# CRISPRi of cyo operon genes PP_0813 and PP_0814 in isoprenol-producing Pseudomonas putida KT2440

CRISPR interference was used to repress PP_0813 and PP_0814, which encode subunits of cytochrome bo3 ubiquinol oxidase, a terminal oxidase of the aerobic respiratory chain. The host is a Pseudomonas putida KT2440 strain engineered for isoprenol production. Its whole-cell proteome was compared with that of the control strain.

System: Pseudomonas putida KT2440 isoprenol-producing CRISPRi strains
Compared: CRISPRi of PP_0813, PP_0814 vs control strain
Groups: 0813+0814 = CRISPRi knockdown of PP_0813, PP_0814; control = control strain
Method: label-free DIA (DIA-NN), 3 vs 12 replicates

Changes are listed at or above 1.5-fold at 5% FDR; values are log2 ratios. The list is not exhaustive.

Of 1700 proteins compared, 35 were higher and 57 lower in “0813+0814” than in “control”.

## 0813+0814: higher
symbol	protein	log2 ratio	same direction in	q
PP_3775	Sarcosine oxidase, putative	+3.3	3/3	0.0003
proC-1	Pyrroline-5-carboxylate reductase	+3.3	3/3	9e-05
phnW	2-aminoethylphosphonate--pyruvate transaminase	+2.6	3/3	0.01
tonB	Ferric siderophore transport system, periplasmic binding protein TonB	+2.6	3/3	0.005
PP_4834	SPFH domain/Band 7 family protein	+2.4	3/3	0.03
PP_4448	Helicase HerA central domain-containing protein	+2.2	3/3	2e-05
ccoO-1	Cytochrome c oxidase, cbb3-type, subunit II	+2.2	3/3	0.007
pntB	NAD(P) transhydrogenase subunit beta	+2.0	3/3	0.04
exbB	Ferric siderophore transport system protein ExbB	+2.0	3/3	0.01
PP_3988	ATP-binding protein	+1.9	3/3	0.02
phnX	Phosphonoacetaldehyde hydrolase	+1.8	3/3	0.04
PP_0619	Branched-chain amino acid ABC transporter, periplasmic amino acid-binding protein	+1.8	3/3	0.02
PP_3705	Uncharacterized protein	+1.7	3/3	0.05
PP_4863	Branched-chain amino acid ABC transporter, ATP-binding protein	+1.7	3/3	0.04
PP_0913	Imelysin-like domain-containing protein	+1.7	3/3	0.0002
PP_5391	Uncharacterized protein	+1.7	3/3	0.02
PP_2380	Transporter	+1.5	3/3	0.05
metY	O-acetylhomoserine sulfhydrylase	+1.4	3/3	0.02
PP_3108	Rhs-related protein	+1.4	3/3	0.03
PP_1014	Aldose-ketose isomerase	+1.4	3/3	0.02
PP_0412	Polyamine ABC transporter, periplasmic polyamine-binding protein	+1.3	3/3	0.02
PP_2793	Acyl-CoA dehydrogenase family protein	+1.3	3/3	0.04
PP_0766	DUF1329 domain-containing protein	+1.3	3/3	0.007
PP_3115	ISPpu13, transposase Orf3	+1.2	3/3	0.05
PP_0909	Imelysin-like domain-containing protein	+1.2	3/3	0.02
PP_0545	Aldehyde dehydrogenase family protein	+1.1	3/3	0.003
PP_1230	DUF945 domain-containing protein	+1.1	3/3	0.03
PP_4881	Iron ABC transporter, periplasmic iron-binding protein, putative	+1.0	3/3	0.0007
PP_1791	Aldolase/synthase, putative	+1.0	3/3	0.02
arcC	Carbamate kinase	+0.9	3/3	0.04
PP_4305	Periplasmic thiosulfate-binding protein	+0.9	3/3	0.007
PP_1786	Glycosyl transferase, putative	+0.8	3/3	0.03
ppiA	Peptidyl-prolyl cis-trans isomerase	+0.8	3/3	0.04
ppnP	Pyrimidine/purine nucleoside phosphorylase	+0.8	3/3	0.03
rbsB	Ribose ABC transporter, periplasmic ribose-binding protein	+0.8	3/3	0.04

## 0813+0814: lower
gene	description	log2 ratio	same direction in	q
PP_1662	Uncharacterized protein	-3.3	2/2	0.02
PP_2663	GfdT protein	-3.2	3/3	0.002
PP_0375	Prolyl oligopeptidase family protein	-2.9	3/3	0.002
pqqE	PqqA peptide cyclase	-2.8	2/2	0.008
PP_1503	DUF4398 domain-containing protein	-2.8	3/3	0.01
dadA2	D-amino acid dehydrogenase 2	-2.7	3/3	0.0003
pqqD1	PqqA binding protein 1	-2.7	3/3	0.003
PP_2680	Aldehyde dehydrogenase family protein	-2.5	3/3	0.0007
pedE	Quinoprotein alcohol dehydrogenase PedE	-2.5	3/3	0.007
osmC	Osmotically inducible protein OsmC	-2.5	2/2	0.03
PP_2059	UPF0337 protein PP_2059	-2.3	3/3	0.0003
pqqB	Coenzyme PQQ synthesis protein B	-2.3	3/3	0.003
pqqC	Pyrroloquinoline-quinone synthase	-2.0	3/3	0.002
PP_4911	ABC-type transport auxiliary lipoprotein component domain-containing protein	-2.0	3/3	0.0004
PP_1741	Glycine betaine-binding protein, putative	-1.9	3/3	0.02
pdxA	4-hydroxythreonine-4-phosphate dehydrogenase	-1.9	2/2	0.05
algC	Phosphomannomutase/phosphoglucomutase	-1.8	3/3	0.02
PP_4002	ATPase, AAA family	-1.8	2/2	0.04
PP_5258	Aldehyde dehydrogenase family protein	-1.8	3/3	0.02
ydiU	Protein nucleotidyltransferase YdiU	-1.7	3/3	0.04
aceA	Isocitrate lyase	-1.7	3/3	0.02
ydiJ	D-2-hydroxyglutarate dehydrogenase	-1.6	3/3	0.002
PP_4856	Bacterioferritin, putative	-1.5	3/3	0.01
PP_1502	OmpA family protein	-1.5	3/3	0.0007
phoQ	Histidine kinase	-1.5	3/3	0.007
PP_2233	Hydrolase, isochorismatase family	-1.5	3/3	0.0007
mutL	DNA mismatch repair protein MutL	-1.4	3/3	0.04
PP_0837	Regulator of flagellation	-1.3	3/3	0.0001
PP_4646	Ferredoxin--NADP+ reductase, putative	-1.2	3/3	0.03
PP_4483	Basic amino acid ABC transporter, ATP-binding protein	-1.2	3/3	0.02
oprH	Outer membrane protein H1	-1.1	3/3	0.01
glpK	Glycerol kinase	-1.0	3/3	0.005
sucC	Succinate--CoA ligase [ADP-forming] subunit beta	-1.0	3/3	0.0005
kguK	2-ketogluconate kinase	-1.0	3/3	0.0004
PP_4770	DUF2076 domain-containing protein	-1.0	3/3	0.01
PP_5183	Glutamine synthetase, putative	-1.0	3/3	0.005
sucD	Succinyl-CoA ligase	-0.9	3/3	0.0003
ftsZ	Cell division protein FtsZ	-0.9	3/3	0.0002
PP_3379	Epimerase KguE, putative	-0.8	3/3	0.001
PP_2936	ABC transporter, ATP-binding protein	-0.8	3/3	0.005
acnA	Aconitate hydratase	-0.8	3/3	0.004
clpA	ATP-dependent Clp protease, ATP-binding subunit ClpA	-0.8	3/3	0.0006
deaD	ATP-dependent RNA helicase DeaD	-0.8	3/3	0.0003
rpsJ	Small ribosomal subunit protein uS10	-0.8	3/3	0.005
PP_0541	Acetyltransferase, GNAT family	-0.8	3/3	0.02
rpsP	Small ribosomal subunit protein bS16	-0.8	3/3	0.01
thiC	Phosphomethylpyrimidine synthase	-0.7	3/3	0.007
rpsK	Small ribosomal subunit protein uS11	-0.7	3/3	0.001
ilvB	Acetolactate synthase	-0.7	3/3	0.006
rpsG	Small ribosomal subunit protein uS7	-0.7	3/3	0.0001
rpsD	Small ribosomal subunit protein uS4	-0.6	3/3	0.01
rpmF	Large ribosomal subunit protein bL32	-0.6	3/3	0.04
rplV	Large ribosomal subunit protein uL22	-0.6	3/3	0.04
rpsU	Small ribosomal subunit protein bS21	-0.6	3/3	0.002
rpsI	Small ribosomal subunit protein uS9	-0.6	3/3	0.002
rpsE	Small ribosomal subunit protein uS5	-0.6	3/3	0.02
rplI	Large ribosomal subunit protein bL9	-0.6	3/3	0.04

The cbb3 oxidase subunit CcoO-1 and the TonB–ExbB iron-siderophore transport proteins rise. The PQQ biosynthesis pathway (PqqB, PqqC, PqqD1, PqqE) and the PQQ-dependent alcohol dehydrogenase PedE fall together.